## Drosophila melanogaster Histidine protein methyltransferase 1 homolog (Dmel\CG17219)

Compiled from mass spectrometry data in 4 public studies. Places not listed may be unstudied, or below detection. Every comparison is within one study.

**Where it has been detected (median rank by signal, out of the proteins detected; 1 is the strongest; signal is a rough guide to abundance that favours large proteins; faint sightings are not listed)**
• prepupa  no. 2000 of 6900 (1 study)
• S2R+ cells  no. 1800 of 4200 (1 study)
• larva  no. 3000 of 5100 (2 studies, 2300 to 3600)

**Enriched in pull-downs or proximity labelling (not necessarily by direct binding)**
• cytosolic V5-TurboID vs lacZ without TurboID, in NeutrAvidin pull-downs of biotinylated proteins from fat body of non-ablated Drosophila melanogaster larvae, sampled at the 0 h time point: quantified only in cytosolic V5-TurboID (n=3)